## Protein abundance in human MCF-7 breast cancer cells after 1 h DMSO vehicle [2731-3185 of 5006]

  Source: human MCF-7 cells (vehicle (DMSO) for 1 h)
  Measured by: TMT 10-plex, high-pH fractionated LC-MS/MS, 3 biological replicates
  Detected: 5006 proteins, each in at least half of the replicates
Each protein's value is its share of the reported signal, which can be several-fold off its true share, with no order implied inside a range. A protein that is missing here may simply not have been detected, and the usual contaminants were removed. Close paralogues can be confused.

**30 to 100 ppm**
gene	description
AAMDC	Mth938 domain-containing protein
ABCD3	ATP-binding cassette sub-family D member 3
ABRAXAS2	BRISC complex subunit Abraxas 2
ACAP2	Arf-GAP with coiled-coil, ANK repeat and PH domain-containing protein 2
ACBD3	Golgi resident protein GCP60
ACOT9	Acyl-coenzyme A thioesterase 9, mitochondrial
ACOX1	Peroxisomal acyl-coenzyme A oxidase 1
ACSL3	Fatty acid CoA ligase Acsl3
ACY1	Aminoacylase-1
ADD1	Alpha-adducin
AFTPH	Aftiphilin
AIF1L	Allograft inflammatory factor 1-like
ALDH3A2	Aldehyde dehydrogenase family 3 member A2
ALKBH4	Alpha-ketoglutarate-dependent dioxygenase alkB homolog 4
ANAPC1	Anaphase-promoting complex subunit 1
ANKMY2	Ankyrin repeat and MYND domain-containing protein 2
ANKRD17	Ankyrin repeat domain-containing protein 17
ANKRD50	Ankyrin repeat domain-containing protein 50
ANKS1A	Ankyrin repeat and SAM domain-containing protein 1A
AP3S1	AP-3 complex subunit sigma-1
AP4E1	AP-4 complex subunit epsilon-1
AQR	RNA helicase aquarius
ARHGAP12	Rho GTPase-activating protein 12
ARHGAP17	Rho GTPase-activating protein 17
ARHGEF7	Rho guanine nucleotide exchange factor 7
ARID2	AT-rich interactive domain-containing protein 2
ARID4A	AT-rich interactive domain-containing protein 4A
ARID4B	AT-rich interactive domain-containing protein 4B
ARL2	ADP-ribosylation factor-like protein 2
ARL6IP5	PRA1 family protein 3
ARMC8	Armadillo repeat-containing protein 8
ARMC9	LisH domain-containing protein ARMC9
ARMCX3	Armadillo repeat-containing X-linked protein 3
ARMH3	Armadillo-like helical domain-containing protein 3
ARPP19	cAMP-regulated phosphoprotein 19
ATP11C	Phospholipid-transporting ATPase IG
ATP2C1	Calcium-transporting ATPase type 2C member 1
ATP5MF	ATP synthase F(0) complex subunit f, mitochondrial
ATXN3	Ataxin-3
BACC1	BPTF-associated chromatin complex component 1
BCAR1	Breast cancer anti-estrogen resistance protein 1
BCL7A	B-cell CLL/lymphoma 7 protein family member A
BCL9L	B-cell CLL/lymphoma 9-like protein
BDH2	Dehydrogenase/reductase SDR family member 6
BLMH	Bleomycin hydrolase
BMI1	Polycomb complex protein BMI-1
BOD1	Biorientation of chromosomes in cell division protein 1
BORCS6	BLOC-1-related complex subunit 6
C11orf98	Uncharacterized protein C11orf98
C2CD5	C2 domain-containing protein 5
CAAP1	Caspase activity and apoptosis inhibitor 1
CAMK2D	Calcium/calmodulin-dependent protein kinase type II subunit delta
CBFB	Core-binding factor subunit beta
CCDC93	Coiled-coil domain-containing protein 93
CCZ1B	Vacuolar fusion protein CCZ1 homolog B
CD44	CD44 antigen
CD81	CD81 antigen
CDC42BPG	Serine/threonine-protein kinase MRCK gamma
CDK2AP1	Cyclin-dependent kinase 2-associated protein 1
CDK7	Cyclin-dependent kinase 7
CEBPB	CCAAT/enhancer-binding protein beta
CEP85	Centrosomal protein of 85 kDa
CEP97	Centrosomal protein of 97 kDa
CERS2	Ceramide synthase 2
CGGBP1	CGG triplet repeat-binding protein 1
CHCHD1	Small ribosomal subunit protein mS37
CHMP1B	Charged multivesicular body protein 1b
CHUK	Inhibitor of nuclear factor kappa-B kinase subunit alpha
CLASP1	CLIP-associating protein 1
CNN2	Calponin-2
CNOT4	CCR4-NOT transcription complex subunit 4
CNOT7	CCR4-NOT transcription complex subunit 7
CNOT9	CCR4-NOT transcription complex subunit 9
COG2	Conserved oligomeric Golgi complex subunit 2
COL18A1	Collagen alpha-1(XVIII) chain
COMMD1	COMM domain-containing protein 1
COMMD4	COMM domain-containing protein 4
COPS7B	COP9 signalosome complex subunit 7b
CORO1A	Coronin-1A
COX17	Cytochrome c oxidase copper chaperone
CPOX	Oxygen-dependent coproporphyrinogen-III oxidase, mitochondrial
CREBBP	CREB-binding protein
CRYL1	Lambda-crystallin homolog
CSNK1D	Casein kinase I isoform delta
CUL2	Cullin-2
CUL4A	Cullin-4A
CWC15	Spliceosome-associated protein CWC15 homolog
CWC27	Spliceosome-associated protein CWC27 homolog
CYB5A	Cytochrome b5
DAG1	Dystroglycan 1
DCAF8	DDB1- and CUL4-associated factor 8
DDA1	DET1- and DDB1-associated protein 1
DENND10	DENN domain-containing protein 10
DHODH	Dihydroorotate dehydrogenase (quinone), mitochondrial
DHRS7	Dehydrogenase/reductase SDR family member 7
DHX37	Probable ATP-dependent RNA helicase DHX37
DIMT1	Dimethyladenosine transferase
DLG3	Disks large homolog 3
DLG5	Disks large homolog 5
DLGAP4	Disks large-associated protein 4
DNAJB2	DnaJ homolog subfamily B member 2
DNAJC1	DnaJ homolog subfamily C member 1
DNM1	Dynamin-1
DNTTIP2	Deoxynucleotidyltransferase terminal-interacting protein 2
DOHH	Deoxyhypusine hydroxylase
DPF2	Zinc finger protein ubi-d4
EAF1	ELL-associated factor 1
EDC3	Enhancer of mRNA-decapping protein 3
EHBP1	EH domain-binding protein 1
EIPR1	EARP and GARP complex-interacting protein 1
EMC2	ER membrane protein complex subunit 2
EML3	Echinoderm microtubule-associated protein-like 3
EMSY	BRCA2-interacting transcriptional repressor EMSY
ENDOG	Endonuclease G, mitochondrial
ERBB3	Receptor tyrosine-protein kinase erbB-3
ERCC6L	DNA excision repair protein ERCC-6-like
ERLEC1	Endoplasmic reticulum lectin 1
ETFDH	Electron transfer flavoprotein-ubiquinone oxidoreductase, mitochondrial
EXOC6	Exocyst complex component 6
EXOSC10	Exosome complex component 10
FADD	FAS-associated death domain protein
FAH	Fumarylacetoacetase
FAHD1	Oxaloacetate tautomerase FAHD1, mitochondrial
FAM114A2	Protein FAM114A2
FAM133B	Protein FAM133B
FAM162A	Protein FAM162A
FCHO2	F-BAR domain only protein 2
FERMT2	Fermitin family homolog 2
FHIP2A	FHF complex subunit HOOK interacting protein 2A
FHL2	Four and a half LIM domains protein 2
FMC1	Protein FMC1 homolog
FN3KRP	Ketosamine-3-kinase
FRG1	Protein FRG1
FUCA2	Plasma alpha-L-fucosidase
FXN	Frataxin, mitochondrial
GABPA	GA-binding protein alpha chain
GALNS	N-acetylgalactosamine-6-sulfatase
GATAD2B	Transcriptional repressor p66-beta
GATC	Glutamyl-tRNA(Gln) amidotransferase subunit C, mitochondrial
GCA	Grancalcin
GFM2	Ribosome-releasing factor 2, mitochondrial
GLUL	Glutamine synthetase
GLYR1	Cytokine-like nuclear factor N-PAC
GMIP	GEM-interacting protein
GMPR2	GMP reductase 2
GNG12	Guanine nucleotide-binding protein G(I)/G(S)/G(O) subunit gamma-12
GNL3L	Guanine nucleotide-binding protein-like 3-like protein
GNPNAT1	Glucosamine 6-phosphate N-acetyltransferase
GOSR1	Golgi SNAP receptor complex member 1
GOSR2	Golgi SNAP receptor complex member 2
GPATCH8	G patch domain-containing protein 8
GPKOW	G-patch domain and KOW motifs-containing protein
GPNMB	Transmembrane glycoprotein NMB
GSE1	Genetic suppressor element 1
GSTK1	Glutathione S-transferase kappa 1
GTF2E2	Transcription initiation factor IIE subunit beta
GTPBP6	Putative GTP-binding protein 6
GUK1	Guanylate kinase
H2AC21	Histone H2A type 2-B
HDDC3	Guanosine-3',5'-bis(diphosphate) 3'-pyrophosphohydrolase MESH1
HDHD3	Haloacid dehalogenase-like hydrolase domain-containing protein 3
HEATR3	HEAT repeat-containing protein 3
HELZ	Probable helicase with zinc finger domain
HGH1	Protein HGH1 homolog
HLA-C	HLA class I histocompatibility antigen, C alpha chain
HLCS	Biotin--protein ligase
HLTF	Helicase-like transcription factor
HMG20A	High mobility group protein 20A
HMOX2	Heme oxygenase 2
HOMER3	Homer protein homolog 3
HOOK3	Protein Hook homolog 3
HPS3	BLOC-2 complex member HPS3
HTRA2	Serine protease HTRA2, mitochondrial
ICA1	Islet cell autoantigen 1
IDUA	Alpha-L-iduronidase
IGSF3	Immunoglobulin superfamily member 3
IMUP	Immortalization up-regulated protein
INTS14	Integrator complex subunit 14
IPO8	Importin-8
IRAK1	Interleukin-1 receptor-associated kinase 1
IREB2	Iron-responsive element-binding protein 2
IRF2BP2	Interferon regulatory factor 2-binding protein 2
ISCA1	Iron-sulfur cluster assembly 1 homolog, mitochondrial
ISOC2	Isochorismatase domain-containing protein 2
ITGA3	Integrin alpha-3
ITSN2	Intersectin-2
IWS1	Protein IWS1 homolog
JAK1	Tyrosine-protein kinase JAK1
KANK2	KN motif and ankyrin repeat domain-containing protein 2
KDM2A	Lysine-specific demethylase 2A
KDM5C	Lysine-specific demethylase 5C
KEAP1	Kelch-like ECH-associated protein 1
KIAA2013	Uncharacterized protein KIAA2013
KIF21A	Kinesin-like protein KIF21A
KIF22	Kinesin-like protein KIF22
KYAT3	Kynurenine--oxoglutarate transaminase 3
LAMTOR3	Ragulator complex protein LAMTOR3
LIMD1	LIM domain-containing protein 1
LIMS1	LIM and senescent cell antigen-like-containing domain protein 1
LMAN1	Protein ERGIC-53
LPIN3	Phosphatidate phosphatase LPIN3
LRRFIP2	Leucine-rich repeat flightless-interacting protein 2
LSM1	U6 snRNA-associated Sm-like protein LSm1
LSM3	U6 snRNA-associated Sm-like protein LSm3
LSM8	U6 snRNA-associated Sm-like protein LSm8
MAN1B1	Endoplasmic reticulum mannosyl-oligosaccharide 1,2-alpha-mannosidase
MAN2A1	Alpha-mannosidase 2
MAP2	Microtubule-associated protein 2
MAP2K4	Dual specificity mitogen-activated protein kinase kinase 4
MARK2	Serine/threonine-protein kinase MARK2
MB21D2	Nucleotidyltransferase MB21D2
MCAT	Malonyl-CoA-acyl carrier protein transacylase, mitochondrial
MCFD2	Multiple coagulation factor deficiency protein 2
MCU	Calcium uniporter protein, mitochondrial
ME2	NAD-dependent malic enzyme, mitochondrial
MED17	Mediator of RNA polymerase II transcription subunit 17
MED20	Mediator of RNA polymerase II transcription subunit 20
MED23	Mediator of RNA polymerase II transcription subunit 23
MED29	Mediator of RNA polymerase II transcription subunit 29
METTL1	tRNA (guanine-N(7)-)-methyltransferase
MFAP1	Microfibrillar-associated protein 1
MFN1	Mitofusin-1
MGLL	Monoglyceride lipase
MIDEAS	Mitotic deacetylase-associated SANT domain protein
MIPEP	Mitochondrial intermediate peptidase
MKRN2	E3 ubiquitin-protein ligase makorin-2
MLPH	Melanophilin
MMAB	Corrinoid adenosyltransferase MMAB
MOCS2	Molybdopterin synthase catalytic subunit
MOGS	Mannosyl-oligosaccharide glucosidase
MORC2	ATPase MORC2
MPHOSPH6	M-phase phosphoprotein 6
MRM3	rRNA methyltransferase 3, mitochondrial
MRPL2	Large ribosomal subunit protein uL2m
MRPL21	Large ribosomal subunit protein bL21m
MRPL22	Large ribosomal subunit protein uL22m
MRPL53	Large ribosomal subunit protein mL53
MRPL58	Large ribosomal subunit protein mL62
MRPL9	Large ribosomal subunit protein bL9m
MRPS10	Small ribosomal subunit protein uS10m
MRPS17	Small ribosomal subunit protein uS17m
MRPS2	Small ribosomal subunit protein uS2m
MRPS28	Small ribosomal subunit protein bS1m
MRPS34	Small ribosomal subunit protein mS34
MTIF2	Translation initiation factor IF-2, mitochondrial
MVK	Mevalonate kinase
MYEF2	Myelin expression factor 2
MYO1E	Unconventional myosin-Ie
NAA20	N-alpha-acetyltransferase 20
NAA35	N-alpha-acetyltransferase 35, NatC auxiliary subunit
NAGLU	Alpha-N-acetylglucosaminidase
NBEAL2	Neurobeachin-like protein 2
NDUFA13	NADH dehydrogenase [ubiquinone] 1 alpha subcomplex subunit 13
NDUFB3	NADH dehydrogenase [ubiquinone] 1 beta subcomplex subunit 3
NDUFB4	NADH dehydrogenase [ubiquinone] 1 beta subcomplex subunit 4
NDUFS4	NADH dehydrogenase [ubiquinone] iron-sulfur protein 4, mitochondrial
NECAP2	Adaptin ear-binding coat-associated protein 2
NEDD1	Protein NEDD1
NEMF	Ribosome quality control complex subunit NEMF
NFATC2	Nuclear factor of activated T-cells, cytoplasmic 2
NFATC2IP	NFATC2-interacting protein
NFS1	Cysteine desulfurase
NFYC	Nuclear transcription factor Y subunit gamma
NGDN	Neuroguidin
NIP7	60S ribosome subunit biogenesis protein NIP7 homolog
NIPSNAP1	Protein NipSnap homolog 1
NLE1	Notchless protein homolog 1
NME3	Nucleoside diphosphate kinase 3
NOL10	Nucleolar protein 10
NOL3	Nucleolar protein 3
NOL7	U3 small nucleolar RNA-associated protein NOL7
NOP53	Ribosome biogenesis protein NOP53
NOTCH2	Neurogenic locus notch homolog protein 2
NRCAM	Neuronal cell adhesion molecule
NTPCR	Cancer-related nucleoside-triphosphatase
NUDT1	Oxidized purine nucleoside triphosphate hydrolase
NUDT3	Diphosphoinositol polyphosphate phosphohydrolase 1
NUP43	Nucleoporin Nup43
NUP58	Nucleoporin p58/p45
OGFOD1	Prolyl 3-hydroxylase OGFOD1
ORC2	Origin recognition complex subunit 2
OVCA2	Esterase OVCA2
PALLD	Palladin
PARS2	Probable proline--tRNA ligase, mitochondrial
PCID2	PCI domain-containing protein 2
PCLAF	PCNA-associated factor
PDCD2	Programmed cell death protein 2
PDCL	Phosducin-like protein
PEF1	Peflin
PEX14	Peroxisomal membrane protein PEX14
PIK3R1	Phosphatidylinositol 3-kinase regulatory subunit alpha
PLCB1	1-phosphatidylinositol 4,5-bisphosphate phosphodiesterase beta-1
PLCG2	1-phosphatidylinositol 4,5-bisphosphate phosphodiesterase gamma-2
PLOD1	Procollagen-lysine,2-oxoglutarate 5-dioxygenase 1
PNPO	Pyridoxine-5'-phosphate oxidase
POGZ	Pogo transposable element with ZNF domain
POLR1A	DNA-directed RNA polymerase I subunit RPA1
POLR1D	DNA-directed RNA polymerases I and III subunit RPAC2
POLR1G	DNA-directed RNA polymerase I subunit RPA34
POLR2D	DNA-directed RNA polymerase II subunit RPB4
PPFIBP1	Liprin-beta-1
PPIE	Peptidyl-prolyl cis-trans isomerase E
PPM1D	Protein phosphatase 1D
PPM1H	Protein phosphatase 1H
PPP1CC	Serine/threonine-protein phosphatase PP1-gamma catalytic subunit
PPP1R14B	Protein phosphatase 1 regulatory subunit 14B
PPP2R5D	Serine/threonine-protein phosphatase 2A 56 kDa regulatory subunit delta isoform
PPP4R1	Serine/threonine-protein phosphatase 4 regulatory subunit 1
PRIM1	DNA primase small subunit
PRORP	Mitochondrial ribonuclease P catalytic subunit
PRPF38A	Pre-mRNA-splicing factor 38A
PRPF38B	Pre-mRNA-splicing factor 38B
PRPF39	Pre-mRNA-processing factor 39
PRRC2B	Protein PRRC2B
PRSS23	Serine protease 23
PSME4	Proteasome activator complex subunit 4
PSMF1	Proteasome inhibitor PI31 subunit
PTBP3	Polypyrimidine tract-binding protein 3
PTPMT1	Phosphatidylglycerophosphatase and protein-tyrosine phosphatase 1
PTPN12	Tyrosine-protein phosphatase non-receptor type 12
PTPRJ	Receptor-type tyrosine-protein phosphatase eta
PTRH2	Peptidyl-tRNA hydrolase 2, mitochondrial
QPRT	Nicotinate-nucleotide pyrophosphorylase [carboxylating]
QRICH1	Transcriptional regulator QRICH1
QRSL1	Glutamyl-tRNA(Gln) amidotransferase subunit A, mitochondrial
QSOX1	Sulfhydryl oxidase 1
QSOX2	Sulfhydryl oxidase 2
RAB31	Ras-related protein Rab-31
RABGGTB	Geranylgeranyl transferase type-2 subunit beta
RACGAP1	Rac GTPase-activating protein 1
RAP1A	Ras-related protein Rap-1A
RARS2	Probable arginine--tRNA ligase, mitochondrial
RBBP9	Serine hydrolase RBBP9
RBM3	RNA-binding protein 3
RBM34	RNA-binding protein 34
RBM6	RNA-binding protein 6
RCC1L	RCC1-like G exchanging factor-like protein
RDH11	Retinol dehydrogenase 11
REL	Proto-oncogene c-Rel
RING1	E3 ubiquitin-protein ligase RING1
RMND1	Required for meiotic nuclear division protein 1 homolog
RNASET2	Ribonuclease T2
RNF113A	E3 ubiquitin-protein ligase RNF113A
RNF114	E3 ubiquitin-protein ligase RNF114
RNF13	E3 ubiquitin-protein ligase RNF13
RNF14	E3 ubiquitin-protein ligase RNF14
ROCK1	Rho-associated protein kinase 1
RPL7L1	Ribosomal protein uL30-like
RRAGC	Ras-related GTP-binding protein C
RRP8	Ribosomal RNA-processing protein 8
RSBN1L	Lysine-specific demethylase RSBN1L
RSL24D1	Probable ribosome biogenesis protein RLP24
S100A14	Protein S100-A14
SAP130	Histone deacetylase complex subunit SAP130
SDAD1	Protein SDA1 homolog
SEC61A1	Protein transport protein Sec61 subunit alpha isoform 1
SEL1L	Protein sel-1 homolog 1
SELENOF	Selenoprotein F
SEPHS2	Selenide, water dikinase 2
SEPTIN5	Septin-5
SERPINA3	Alpha-1-antichymotrypsin
SESTD1	SEC14 domain and spectrin repeat-containing protein 1
SFSWAP	Splicing factor, suppressor of white-apricot homolog
SHCBP1	SHC SH2 domain-binding protein 1
SIKE1	Suppressor of IKBKE 1
SLC19A1	Reduced folate transporter
SLC2A1	Solute carrier family 2, facilitated glucose transporter member 1
SLC38A1	Sodium-coupled neutral amino acid symporter 1
SLC39A6	Zinc transporter ZIP6
SLC44A2	Choline transporter-like protein 2
SLU7	Pre-mRNA-splicing factor SLU7
SMC5	Structural maintenance of chromosomes protein 5
SMG1	Serine/threonine-protein kinase SMG1
SMG9	Nonsense-mediated mRNA decay factor SMG9
SNAP23	Synaptosomal-associated protein 23
SNF8	Vacuolar-sorting protein SNF8
SNX17	Sorting nexin-17
SPAG5	Sperm-associated antigen 5
SPATA20	Spermatogenesis-associated protein 20
SPATS2	Spermatogenesis-associated serine-rich protein 2
SPC25	Kinetochore protein Spc25
SPECC1L	Cytospin-A
SPG21	Maspardin
SPTLC2	Serine palmitoyltransferase 2
SRA1	Steroid receptor RNA activator 1
SRP19	Signal recognition particle 19 kDa protein
STAT2	Signal transducer and activator of transcription 2
STAT5B	Signal transducer and activator of transcription 5B
STRIP1	Striatin-interacting protein 1
STX16	Syntaxin-16
SUGP2	SURP and G-patch domain-containing protein 2
SUMO2	Small ubiquitin-related modifier 2
SUMO4	Small ubiquitin-related modifier 4
SUPV3L1	ATP-dependent RNA helicase SUPV3L1, mitochondrial
TAOK3	Serine/threonine-protein kinase TAO3
TAX1BP3	Tax1-binding protein 3
TBC1D13	TBC1 domain family member 13
TBC1D4	TBC1 domain family member 4
TBL2	Transducin beta-like protein 2
TCAF1	TRPM8 channel-associated factor 1
TDRD7	Tudor domain-containing protein 7
TEAD1	Transcriptional enhancer factor TEF-1
TFAP2C	Transcription factor AP-2 gamma
THEM6	Protein THEM6
TIMM10	Mitochondrial import inner membrane translocase subunit Tim10
TM9SF1	Transmembrane 9 superfamily member 1
TMA7	Translation machinery-associated protein 7
TMED4	Transmembrane emp24 domain-containing protein 4
TMEM126A	Transmembrane protein 126A
TMEM165	Putative divalent cation/proton antiporter TMEM165
TMEM192	Transmembrane protein 192
TPRN	Taperin
TRIAP1	TP53-regulated inhibitor of apoptosis 1
TRIM32	E3 ubiquitin-protein ligase TRIM32
TRMT5	tRNA (guanine(37)-N(1))-methyltransferase
TRPS1	Zinc finger transcription factor Trps1
TRUB1	Pseudouridylate synthase TRUB1
TSC22D4	TSC22 domain family protein 4
TSEN54	tRNA-splicing endonuclease subunit Sen54
TTC19	Tetratricopeptide repeat protein 19, mitochondrial
TTC39A	Tetratricopeptide repeat protein 39A
TTF2	Transcription termination factor 2
TXNL4A	Thioredoxin-like protein 4A
UAP1	UDP-N-acetylhexosamine pyrophosphorylase
UBAC1	Ubiquitin-associated domain-containing protein 1
UBE2A	Ubiquitin-conjugating enzyme E2 A
UBE2H	Ubiquitin-conjugating enzyme E2 H
UBE3A	Ubiquitin-protein ligase E3A
UBP1	Upstream-binding protein 1
UBR2	E3 ubiquitin-protein ligase UBR2
UBXN7	UBX domain-containing protein 7
UPF2	Regulator of nonsense transcripts 2
USP13	Ubiquitin carboxyl-terminal hydrolase 13
UTP3	Something about silencing protein 10
VAMP7	Vesicle-associated membrane protein 7
VIRMA	Protein virilizer homolog
VPS13C	Intermembrane lipid transfer protein VPS13C
VPS28	Vacuolar protein sorting-associated protein 28 homolog
VPS33A	Vacuolar protein sorting-associated protein 33A
VPS4B	Vacuolar protein sorting-associated protein 4B
VPS51	Vacuolar protein sorting-associated protein 51 homolog
VPS53	Vacuolar protein sorting-associated protein 53 homolog
VPS8	Vacuolar protein sorting-associated protein 8 homolog
WDR82	WD repeat-containing protein 82
XRCC1	DNA repair protein XRCC1
YARS2	Tyrosine--tRNA ligase, mitochondrial
YIPF4	Protein YIPF4
YRDC	Threonylcarbamoyl-AMP synthase
YTHDC1	YTH domain-containing protein 1
YY1	Transcriptional repressor protein YY1
ZGPAT	Zinc finger CCCH-type with G patch domain-containing protein
ZMAT2	Zinc finger matrin-type protein 2
ZNF217	Zinc finger protein 217
ZNF330	Zinc finger protein 330
ZNG1B	Zinc-regulated GTPase metalloprotein activator 1B